Proteome of Solidesulfovibrio carbinolicus grown on methanol with sulfate [1-417 of 1670]

Solidesulfovibrio carbinolicus is a mesophilic sulfate-reducing bacterium that can use alcohols as electron donors. Here it was grown anaerobically at 37 °C in bicarbonate-buffered medium with methanol as electron donor and sulfate as electron acceptor, with cobalt and vitamin B12 supplied, then harvested in exponential phase and lysed by sonication. In sulfate reducers, alcohols are thought to be oxidized by an alcohol dehydrogenase to the aldehyde and then by an aldehyde:ferredoxin oxidoreductase to the acid.

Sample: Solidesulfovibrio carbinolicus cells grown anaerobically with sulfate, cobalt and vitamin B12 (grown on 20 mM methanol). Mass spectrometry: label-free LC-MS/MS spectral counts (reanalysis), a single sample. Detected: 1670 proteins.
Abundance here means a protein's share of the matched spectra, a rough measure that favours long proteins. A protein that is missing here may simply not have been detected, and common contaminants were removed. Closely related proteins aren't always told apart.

rank	gene	protein_name	amount (ppm)
1	aprA	Adenylyl-sulfate reductase subunit alpha	31000
2	C3Y92_00550	L-threonine dehydrogenase	23000
3	groL	Chaperonin GroEL	20000
4	C3Y92_00790	Aldehyde ferredoxin oxidoreductase	12000
5	dsrA	Dissimilatory-type sulfite reductase subunit alpha	11000
6	C3Y92_01315	Uncharacterized protein	10000
7	atpD	ATP synthase subunit beta	7400
8	dsrB	Dissimilatory-type sulfite reductase subunit beta	7300
9	tuf	Elongation factor Tu	6700
10	C3Y92_13770	Periplasmic	6600
11	sat	sulfate adenylyltransferase	6200
12	C3Y92_06035	Clp protease ClpC	5700
13	C3Y92_00575	4Fe-4S dicluster domain-containing protein	5100
14	C3Y92_00840	NADH:ubiquinone oxidoreductase	4900
15	C3Y92_06055	Heat resistance protein YfdX1	4800
16	dnaK	Chaperone protein DnaK	4500
17	atpA	ATP synthase subunit alpha	4500
18	nifJ	Pyruvate:ferredoxin oxidoreductase	4200
19	rpoB	DNA-directed RNA polymerase subunit beta	3900
20	C3Y92_00585	Hydrogenase	3800
21	rpoC	DNA-directed RNA polymerase subunit beta'	3800
22	C3Y92_00580	Hydrogenase	3700
23	clpB	Chaperone protein ClpB	3700
24	C3Y92_06060	YfdX protein	3500
25	htpG	Chaperone protein HtpG	3400
26	C3Y92_12885	Phosphoenolpyruvate synthase	3300
27	C3Y92_04735	Malate dehydrogenase	3200
28	C3Y92_06030	Hsp20/alpha crystallin family protein	3200
29	C3Y92_17500	Branched-chain amino acid ABC transporter substrate-binding protein	3100
30	C3Y92_12650	UDP-glucose 6-dehydrogenase	3100
31	C3Y92_17695	Heterodisulfide reductase subunit A	2800
32	C3Y92_03140	Periplasmic chaperone PpiD	2800
33	C3Y92_00565	Disulfide reductase	2800
34	C3Y92_01190	Uridine kinase	2600
35	C3Y92_16355	Thiosulfate reductase	2600
36	C3Y92_19550	Elongation factor G	2500
37	C3Y92_01540	Small ribosomal subunit protein bS1	2400
38	C3Y92_04765	succinate dehydrogenase	2300
39	C3Y92_12890	Pyruvate carboxylase	2300
40	hcp	Hydroxylamine reductase	2300
41	C3Y92_00590	Rubrerythrin	2300
42	C3Y92_08225	Molybdopterin oxidoreductase	2300
43	bamA	Outer membrane protein assembly factor BamA	2300
44	C3Y92_12585	Chemotaxis protein	2300
45	C3Y92_11915	inorganic diphosphatase	2200
46	C3Y92_04040	MBL fold metallo-hydrolase	2200
47	fusA	Elongation factor G	2200
48	C3Y92_18540	Menaquinol oxidoreductase	2100
49	aprB	Adenylyl-sulfate reductase subunit beta	2100
50	C3Y92_08075	FMN-binding glutamate synthase family protein	2100
51	C3Y92_09500	Acyl-CoA synthetase	2100
52	secA	Protein translocase subunit SecA	2000
53	C3Y92_12115	Pyridine nucleotide-disulfide oxidoreductase	2000
54	C3Y92_01280	L-glutamate gamma-semialdehyde dehydrogenase	2000
55	C3Y92_01715	TolC family protein	1900
56	C3Y92_05405	[FeFe] hydrogenase H-cluster radical SAM maturase HydG	1900
57	C3Y92_19175	Ribonucleoside-diphosphate reductase	1900
58	C3Y92_09105	Rubrerythrin	1800
59	valS	Valine--tRNA ligase	1800
60	C3Y92_00835	NADH-quinone oxidoreductase subunit F	1800
61	C3Y92_17685	Uncharacterized protein	1800
62	adk	Adenylate kinase	1700
63	C3Y92_01775	Acyl-CoA dehydrogenase	1700
64	C3Y92_07020	Alpha-2-macroglobulin	1700
65	acs	Acetyl-coenzyme A synthetase	1700
66	gyrB	DNA gyrase subunit B	1700
67	C3Y92_05965	ATPase	1700
68	C3Y92_07075	Probable periplasmic serine endoprotease DegP-like	1600
69	C3Y92_19645	Branched-chain amino acid ABC transporter substrate-binding protein	1600
70	carB	Carbamoyl phosphate synthase large chain	1600
71	C3Y92_19015	NADH-quinone oxidoreductase subunit D	1600
72	ilvC	Ketol-acid reductoisomerase (NADP(+))	1600
73	C3Y92_15025	Branched-chain amino acid ABC transporter substrate-binding protein	1600
74	ilvD	Dihydroxy-acid dehydratase	1600
75	rplO	Large ribosomal subunit protein uL15	1600
76	infB	Translation initiation factor IF-2	1600
77	gyrA	DNA gyrase subunit A	1500
78	clpA	ATP-dependent Clp protease ATP-binding subunit ClpA	1500
79	C3Y92_11995	D-lactate dehydrogenase (cytochrome)	1500
80	C3Y92_01585	Peptidase M16	1500
81	frdB	Fumarate reductase iron-sulfur subunit	1500
82	nadB	L-aspartate oxidase	1500
83	C3Y92_15645	Glutamine synthetase type III	1500
84	C3Y92_18245	Chemotaxis protein	1500
85	pnp	Polyribonucleotide nucleotidyltransferase	1500
86	alaS	Alanine--tRNA ligase	1500
87	rpoA	DNA-directed RNA polymerase subunit alpha	1500
88	C3Y92_02595	Uncharacterized protein	1400
89	ftsH	ATP-dependent zinc metalloprotease FtsH	1400
90	C3Y92_09480	(Fe-S)-binding protein	1400
91	C3Y92_17155	nitrite reductase (cytochrome	1400
92	atpG	ATP synthase gamma chain	1400
93	C3Y92_05360	FAD-binding oxidoreductase	1400
94	guaB	Inosine-5'-monophosphate dehydrogenase	1400
95	rny	Ribonuclease Y	1400
96	C3Y92_13280	Aminotransferase	1400
97	C3Y92_08645	Peptidyl-prolyl cis-trans isomerase	1400
98	rpsG	Small ribosomal subunit protein uS7	1400
99	C3Y92_11605	Methyl-accepting chemotaxis protein	1400
100	hemL	Glutamate-1-semialdehyde 2,1-aminomutase	1400
101	C3Y92_19265	Amino acid ABC transporter substrate-binding protein	1400
102	C3Y92_17905	Thiol peroxidase	1400
103	C3Y92_04150	Chemotaxis protein CheR	1400
104	tkt	Transketolase	1400
105	eno	Enolase	1300
106	guaA	GMP synthase [glutamine-hydrolyzing]	1300
107	glyS	Glycine--tRNA ligase beta subunit	1300
108	lysS	Lysine--tRNA ligase	1300
109	rplE	Large ribosomal subunit protein uL5	1300
110	C3Y92_15715	Chemotaxis protein	1300
111	C3Y92_06050	Hsp20/alpha crystallin family protein	1300
112	C3Y92_17390	Glutamine synthetase	1300
113	C3Y92_06705	Basic amino acid ABC transporter substrate-binding protein	1300
114	C3Y92_11755	Sensory/regulatory protein RpfC	1300
115	C3Y92_14575	Pyridine nucleotide-disulfide oxidoreductase	1300
116	C3Y92_12240	30S ribosomal protein S1	1300
117	C3Y92_03145	Aconitate hydratase A	1300
118	C3Y92_11335	Thioredoxin domain-containing protein	1300
119	rpsC	Small ribosomal subunit protein uS3	1300
120	C3Y92_17700	Heterodisulfide reductase subunit A	1300
121	glnS	Glutamine--tRNA ligase	1300
122	C3Y92_04350	Molecular chaperone Hsp20	1300
123	atpH	ATP synthase subunit delta	1200
124	lon	Lon protease	1200
125	C3Y92_01935	CBS domain-containing protein	1200
126	C3Y92_00230	Alpha-1,4 glucan phosphorylase	1200
127	groES	Co-chaperonin GroES	1200
128	aspS	Aspartate--tRNA(Asp/Asn) ligase	1200
129	C3Y92_18205	Alpha-1,4 glucan phosphorylase	1200
130	C3Y92_00165	Methyl-accepting chemotaxis protein	1200
131	C3Y92_06655	Amino acid ABC transporter substrate-binding protein	1200
132	C3Y92_03590	NAD-dependent epimerase	1200
133	C3Y92_14245	Thioredoxin reductase	1200
134	glmS	Glutamine--fructose-6-phosphate aminotransferase [isomerizing]	1200
135	purA	Adenylosuccinate synthetase	1200
136	C3Y92_04790	Catalase	1200
137	C3Y92_15745	Methyl-accepting chemotaxis protein	1200
138	C3Y92_10800	Branched chain amino acid ABC transporter substrate-binding protein	1200
139	argG	Argininosuccinate synthase	1200
140	ribBA	Riboflavin biosynthesis protein RibBA	1200
141	C3Y92_05185	PBS lyase	1200
142	C3Y92_08820	Methyl-accepting chemotaxis protein	1100
143	C3Y92_00740	Integration host factor subunit alpha	1100
144	C3Y92_19775	Aminotransferase	1100
145	C3Y92_00785	Thiamine S protein	1100
146	ilvE	Branched-chain-amino-acid aminotransferase	1100
147	C3Y92_02590	Lipoprotein	1100
148	C3Y92_18180	Delta-aminolevulinic acid dehydratase	1100
149	asd	Aspartate-semialdehyde dehydrogenase	1100
150	rpsD	Small ribosomal subunit protein uS4	1100
151	atpF	ATP synthase subunit b	1100
152	C3Y92_01645	Chemotaxis protein CheA	1100
153	C3Y92_03565	UDP-glucuronate decarboxylase	1100
154	C3Y92_04265	Iron-sulfur cluster carrier protein	1100
155	C3Y92_11740	Phenylacetate-coenzyme A ligase	1100
156	rplD	Large ribosomal subunit protein uL4	1100
157	leuS	Leucine--tRNA ligase	1100
158	C3Y92_00555	Heterodisulfide reductase subunit C	1100
159	C3Y92_17690	Heterodisulfide reductase subunit E	1100
160	C3Y92_11830	Chemotaxis protein	1100
161	C3Y92_01595	Peptidoglycan-binding protein	1100
162	C3Y92_15530	Molybdopterin molybdenumtransferase	1000
163	metK	S-adenosylmethionine synthase	1000
164	argS	Arginine--tRNA ligase	1000
165	rpsE	Small ribosomal subunit protein uS5	1000
166	gltX	Glutamate--tRNA ligase	1000
167	rplF	Large ribosomal subunit protein uL6	1000
168	C3Y92_19745	endopeptidase La	1000
169	C3Y92_12695	Glycerol-3-phosphate dehydrogenase	1000
170	C3Y92_12355	phosphoenolpyruvate carboxykinase (ATP)	1000
171	thrS	Threonine--tRNA ligase	1000
172	C3Y92_19830	Pyridine nucleotide-disulfide oxidoreductase	1000
173	pheT	Phenylalanine--tRNA ligase beta subunit	1000
174	tyrS	Tyrosine--tRNA ligase	1000
175	C3Y92_05150	3-octaprenyl-4-hydroxybenzoate carboxy-lyase	990
176	C3Y92_00935	Methyl-accepting chemotaxis protein	990
177	C3Y92_18775	IMP cyclohydrolase	990
178	dapA	4-hydroxy-tetrahydrodipicolinate synthase	990
179	hisG	ATP phosphoribosyltransferase	990
180	C3Y92_09495	AAA domain-containing protein	990
181	C3Y92_10990	Aldehyde ferredoxin oxidoreductase	990
182	C3Y92_08815	Chemotaxis protein CheA	990
183	trpD	Anthranilate phosphoribosyltransferase	990
184	C3Y92_04730	histidine kinase	990
185	C3Y92_19605	Ketose-bisphosphate aldolase	990
186	glpK	Glycerol kinase	990
187	C3Y92_19130	Uncharacterized protein	990
188	C3Y92_16525	Uncharacterized protein	990
189	C3Y92_03375	Molecular chaperone Skp	950
190	ffh	Signal recognition particle protein	950
191	C3Y92_01955	fructose-bisphosphate aldolase	950
192	C3Y92_16765	3-methyl-2-oxobutanoate dehydrogenase subunit beta	950
193	C3Y92_14175	DRTGG domain-containing protein	950
194	C3Y92_16490	Chemotaxis protein	950
195	rnr	Ribonuclease R	950
196	galU	UTP--glucose-1-phosphate uridylyltransferase	950
197	C3Y92_18930	Protoporphyrinogen oxidase	950
198	C3Y92_04755	Fumarate hydratase	900
199	C3Y92_07475	Aldo/keto reductase	900
200	C3Y92_03105	VCBS repeat-containing protein	900
201	C3Y92_05095	Cytochrome C	900
202	topA	DNA topoisomerase 1	900
203	nusA	Transcription termination/antitermination protein NusA	900
204	secD	Protein translocase subunit SecD	900
205	C3Y92_03150	Nitroreductase family protein	900
206	C3Y92_02565	Methyl-accepting chemotaxis protein	900
207	purC	Phosphoribosylaminoimidazole-succinocarboxamide synthase	900
208	C3Y92_07540	L-threonine dehydrogenase	900
209	C3Y92_00570	Hydrogenase iron-sulfur subunit	900
210	ahcY	Adenosylhomocysteinase	900
211	rpsB	Small ribosomal subunit protein uS2	900
212	C3Y92_00965	Methyl-accepting chemotaxis protein	900
213	rplC	Large ribosomal subunit protein uL3	900
214	gcvT	aminomethyltransferase	860
215	C3Y92_13425	Uncharacterized protein	860
216	proA	Gamma-glutamyl phosphate reductase	860
217	pyrH	Uridylate kinase	860
218	C3Y92_09050	Acyl-CoA synthetase	860
219	pheS	Phenylalanine--tRNA ligase alpha subunit	860
220	C3Y92_19340	Transaldolase	860
221	C3Y92_18560	TolC family protein	860
222	C3Y92_04155	Sensory/regulatory protein RpfC	860
223	C3Y92_19210	Ribonucleoside triphosphate reductase	860
224	C3Y92_11350	Phage repressor protein	860
225	C3Y92_12385	Peptidase M16	860
226	ettA	Energy-dependent translational throttle protein EttA	860
227	C3Y92_07680	Phenylacetate--CoA ligase family protein	860
228	C3Y92_11990	Peptidase C14 caspase domain-containing protein	860
229	tig	Trigger factor	860
230	ileS	Isoleucine--tRNA ligase	860
231	polA	DNA polymerase I	860
232	C3Y92_05210	histidine kinase	860
233	fabH	Beta-ketoacyl-[acyl-carrier-protein] synthase III	860
234	C3Y92_10185	Alpha-hydroxy-acid oxidizing enzyme	810
235	C3Y92_10255	Menaquinone biosynthesis decarboxylase	810
236	C3Y92_15875	Chemotaxis protein	810
237	C3Y92_09510	Glycolate oxidase subunit GlcD	810
238	C3Y92_00825	NAD(P)H-dependent oxidoreductase subunit E	810
239	C3Y92_18835	Radical SAM protein	810
240	C3Y92_09005	Methyl-accepting chemotaxis protein	810
241	C3Y92_17855	MBL fold hydrolase	810
242	ahbC	Pre-heme d1 synthase	810
243	C3Y92_19115	Alpha-amylase/alpha-mannosidase	810
244	C3Y92_08095	Uncharacterized protein	810
245	ilvB	Acetolactate synthase	810
246	purT	Formate-dependent phosphoribosylglycinamide formyltransferase	810
247	C3Y92_15415	Two-component system response regulator	810
248	C3Y92_01870	WD40 repeat domain-containing protein	810
249	C3Y92_07770	Bacteriocin	810
250	C3Y92_00605	Sigma-54-dependent Fis family transcriptional regulator	810
251	C3Y92_02085	Uncharacterized protein	810
252	C3Y92_01720	HlyD family secretion protein	810
253	C3Y92_13485	Methyl-accepting chemotaxis protein	810
254	C3Y92_17720	2-amino-3,7-dideoxy-D-threo-hept-6-ulosonate synthase	810
255	C3Y92_18430	Yip1 domain-containing protein	810
256	C3Y92_14705	Acetyl-coenzyme A carboxylase carboxyl transferase subunits beta/alpha	810
257	C3Y92_01135	Short-chain dehydrogenase	770
258	mreB	Cell shape-determining protein MreB	770
259	C3Y92_11455	Chemotaxis protein CheA	770
260	C3Y92_04750	Fumarate hydratase	770
261	murF	UDP-N-acetylmuramoyl-tripeptide--D-alanyl-D-alanine ligase	770
262	C3Y92_13040	Hydrophobe/amphiphile efflux-1 family RND transporter	770
263	C3Y92_14170	histidine kinase	770
264	pyrC	Dihydroorotase	770
265	C3Y92_18285	Phage major capsid protein	770
266	C3Y92_13275	Homoserine dehydrogenase	770
267	hflK	Protein HflK	770
268	zwf	Glucose-6-phosphate 1-dehydrogenase	770
269	pyk	Pyruvate kinase	770
270	C3Y92_03760	Glycoside hydrolase	770
271	rplY	Large ribosomal subunit protein bL25	770
272	msrB	Multifunctional fusion protein	770
273	rplA	Large ribosomal subunit protein uL1	770
274	C3Y92_15630	RNA-binding protein	770
275	C3Y92_06160	Peptidoglycan-binding protein	770
276	C3Y92_00820	Methyl-accepting chemotaxis protein	770
277	cas7c	Type I-C CRISPR-associated protein Cas7/Csd2	770
278	nuoD	Multifunctional fusion protein	770
279	nifS	Cysteine desulfurase	770
280	C3Y92_04345	Hsp20/alpha crystallin family protein	770
281	C3Y92_08715	Uncharacterized protein	770
282	C3Y92_04080	Nucleotide sugar dehydrogenase	770
283	C3Y92_08115	Sensory/regulatory protein RpfC	770
284	C3Y92_03985	Helicase	770
285	C3Y92_01700	Glycine acetyltransferase	770
286	rfbA	Glucose-1-phosphate thymidylyltransferase	770
287	C3Y92_05335	Universal stress protein	720
288	metG	Methionine--tRNA ligase	720
289	gmd	GDP-mannose 4,6-dehydratase	720
290	C3Y92_13255	Chemotaxis protein	720
291	mtnA	Methylthioribose-1-phosphate isomerase	720
292	C3Y92_10065	Sulfite reductase, assimilatory-type	720
293	pyrG	CTP synthase	720
294	C3Y92_13130	histidine kinase	720
295	C3Y92_04585	Penicillin-binding protein	720
296	pgk	Phosphoglycerate kinase	720
297	C3Y92_04625	Peptidase U32	720
298	proS	Proline--tRNA ligase	720
299	C3Y92_09035	AMP-binding protein	720
300	C3Y92_15405	Carbonate dehydratase	720
301	C3Y92_00310	DNA repair protein RecN	720
302	gcvPA	Probable glycine dehydrogenase (decarboxylating) subunit 1	720
303	C3Y92_01590	OmpA-like domain-containing protein	720
304	asnS	Asparagine--tRNA ligase	720
305	C3Y92_19675	Alpha-glucan phosphorylase	720
306	C3Y92_02920	DNA helicase UvrD	720
307	glcB	Malate synthase G	720
308	purL	Phosphoribosylformylglycinamidine synthase subunit PurL	720
309	C3Y92_06070	Uncharacterized protein	720
310	C3Y92_08040	Peptidase S41	720
311	rplB	Large ribosomal subunit protein uL2	720
312	rplI	Large ribosomal subunit protein bL9	720
313	C3Y92_07960	Uncharacterized protein	720
314	C3Y92_15605	endopeptidase La	680
315	C3Y92_17605	ATPase	680
316	C3Y92_16585	Chemotaxis protein	680
317	C3Y92_10755	Lipoprotein	680
318	cysS	Cysteine--tRNA ligase	680
319	C3Y92_08655	2-oxoacid:acceptor oxidoreductase subunit alpha	680
320	C3Y92_16245	Rubrerythrin	680
321	gabT	4-aminobutyrate--2-oxoglutarate transaminase	680
322	C3Y92_07870	Branched-chain amino acid ABC transporter substrate-binding protein	680
323	rfbB	dTDP-glucose 4,6-dehydratase	680
324	C3Y92_07700	Ribonuclease G	680
325	rpsS	Small ribosomal subunit protein uS19	680
326	C3Y92_08610	AIPR protein	680
327	C3Y92_03120	ABC transporter substrate-binding protein	680
328	C3Y92_06230	glycine dehydrogenase (aminomethyl-transferring)	680
329	cobQ	Cobyric acid synthase	680
330	C3Y92_00660	NAD(P)H dehydrogenase (quinone)	680
331	trpB	Tryptophan synthase beta chain	680
332	frr	Ribosome-recycling factor	680
333	C3Y92_19820	Glutamate synthase	680
334	tpiA	Triosephosphate isomerase	680
335	C3Y92_03270	peptidoglycan lytic exotransglycosylase	680
336	C3Y92_19940	Homocysteine biosynthesis enzyme sulfur-incorporation domain-containing protein	680
337	C3Y92_19270	Amino acid ABC transporter ATP-binding protein	680
338	C3Y92_17455	Aldehyde oxidoreductase	680
339	C3Y92_16285	Methyl-accepting chemotaxis protein	680
340	C3Y92_06470	DUF2092 domain-containing protein	680
341	C3Y92_02885	YkgJ family cysteine cluster protein	680
342	pseB	UDP-N-acetylglucosamine 4,6-dehydratase (Inverting)	680
343	glmM	Phosphoglucosamine mutase	680
344	gap	Glyceraldehyde-3-phosphate dehydrogenase	680
345	C3Y92_16320	Alcohol dehydrogenase	680
346	C3Y92_03610	Aspartate aminotransferase	680
347	cobA	uroporphyrinogen-III C-methyltransferase	630
348	C3Y92_15155	GNAT family N-acetyltransferase	630
349	thrC	Threonine synthase	630
350	glgB	1,4-alpha-glucan branching enzyme GlgB	630
351	C3Y92_13765	cytochrome-c3 hydrogenase	630
352	C3Y92_19855	Adenylyltransferase	630
353	C3Y92_11845	histidine kinase	630
354	C3Y92_09925	Aminopeptidase	630
355	C3Y92_18270	Phage portal protein	630
356	hisD	Histidinol dehydrogenase	630
357	C3Y92_20070	DegT/DnrJ/EryC1/StrS family aminotransferase	630
358	tsf	Elongation factor Ts	630
359	C3Y92_20080	Class I SAM-dependent methyltransferase	630
360	C3Y92_04245	(4Fe-4S)-binding protein	630
361	argD	Acetylornithine aminotransferase	630
362	C3Y92_17535	Branched-chain amino acid ABC transporter substrate-binding protein	630
363	C3Y92_09950	Peptidylprolyl isomerase	630
364	C3Y92_10905	ABC transporter substrate-binding protein	630
365	casA	Type I-E CRISPR-associated protein Cse1/CasA	630
366	C3Y92_17745	Anthranilate synthase component I	630
367	C3Y92_08940	Metal-dependent carboxypeptidase	630
368	C3Y92_15425	Diphosphate--fructose-6-phosphate 1-phosphotransferase	630
369	C3Y92_03155	Polyisoprenoid-binding protein	630
370	C3Y92_19785	Sigma-54-dependent Fis family transcriptional regulator	630
371	C3Y92_18485	Flagellar motor protein MotB	630
372	C3Y92_12950	isocitrate dehydrogenase (NADP(+))	630
373	serS	Serine--tRNA ligase	630
374	C3Y92_08215	mannose-1-phosphate guanylyltransferase	630
375	C3Y92_12325	Chemotaxis protein CheV	630
376	rnj	Ribonuclease J	630
377	C3Y92_19755	Histidine kinase	630
378	C3Y92_13550	Chromosome segregation protein SMC	630
379	ftsA	Cell division protein FtsA	630
380	C3Y92_16720	FAD/FMN-containing dehydrogenase	630
381	C3Y92_16600	Alkyl hydroperoxide reductase C	630
382	C3Y92_18185	Phosphohydrolase	630
383	C3Y92_04630	Aminotransferase	630
384	C3Y92_15150	Enoyl-CoA hydratase/isomerase family protein	590
385	C3Y92_15350	4Fe-4S ferredoxin	590
386	C3Y92_04310	ABC transporter substrate-binding protein	590
387	dapB	4-hydroxy-tetrahydrodipicolinate reductase	590
388	C3Y92_12130	Indole-3-pyruvate decarboxylase	590
389	C3Y92_15460	Dihydroxyacetone kinase subunit DhaK	590
390	C3Y92_19795	DEAD/DEAH box helicase	590
391	C3Y92_00410	Chemotaxis protein CheV	590
392	C3Y92_18815	BMP family ABC transporter substrate-binding protein	590
393	C3Y92_13615	DUF1722 domain-containing protein	590
394	ribH	6,7-dimethyl-8-ribityllumazine synthase	590
395	C3Y92_03495	Phage shock protein A	590
396	C3Y92_16305	HlyD family secretion protein	590
397	C3Y92_19080	histidine kinase	590
398	C3Y92_16640	O-acetylhomoserine aminocarboxypropyltransferase	590
399	C3Y92_01880	(Fe-S)-binding protein	590
400	pal	Peptidoglycan-associated lipoprotein	590
401	C3Y92_09935	Chemotaxis protein CheW	590
402	C3Y92_01290	Multifunctional 2',3'-cyclic-nucleotide 2'-phosphodiesterase/5'-nucleotidase/3'-nucleotidase	590
403	C3Y92_00010	Beta sliding clamp	590
404	C3Y92_03955	Gingipain domain-containing protein	590
405	C3Y92_07995	Ferritin	590
406	nnrD	Bifunctional NAD(P)H-hydrate repair enzyme	590
407	C3Y92_01765	Electron transfer flavoprotein subunit beta	590
408	C3Y92_19025	NADH-quinone oxidoreductase subunit B	590
409	C3Y92_19470	Glycosyltransferase RgtA/B/C/D-like domain-containing protein	590
410	gnd	6-phosphogluconate dehydrogenase (Decarboxylating)	590
411	C3Y92_10330	CBS domain-containing protein	590
412	rpsM	Small ribosomal subunit protein uS13	590
413	C3Y92_16975	Carboxymuconolactone decarboxylase family protein	590
414	C3Y92_17290	Cytochrome C	590
415	C3Y92_16345	4Fe-4S dicluster domain-containing protein	590
416	C3Y92_13555	4-amino-4-deoxychorismate lyase	590
417	C3Y92_15340	Methyl-accepting chemotaxis protein	590

The enzymes of dissimilatory sulfate reduction, adenylyl-sulfate reductase, sulfate adenylyltransferase and the two sulfite reductase subunits, are among the most abundant proteins, as expected for a sulfate-respiring cell. An aldehyde ferredoxin oxidoreductase also ranks near the top, consistent with the proposed route of alcohol oxidation. The second-ranked protein is annotated as L-threonine dehydrogenase, a member of the zinc-dependent alcohol dehydrogenase superfamily.